## pls3 – Plastin 3 (T isoform), Xenopus tropicalis

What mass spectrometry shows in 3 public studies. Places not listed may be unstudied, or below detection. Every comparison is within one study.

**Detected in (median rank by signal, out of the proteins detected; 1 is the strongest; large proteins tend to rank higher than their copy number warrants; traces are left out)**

- toe tip with claw: rank 67 of 2100 (1 study)
- toe tip: rank 140 of 2300 (1 study)
- back skin: rank 140 of 2100 (1 study)
- embryo: rank 300 of 1900 (1 study)

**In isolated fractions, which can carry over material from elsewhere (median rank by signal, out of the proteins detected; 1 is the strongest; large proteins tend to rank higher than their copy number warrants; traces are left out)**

- skin, stratum corneum: rank 140 of 1200 (1 study)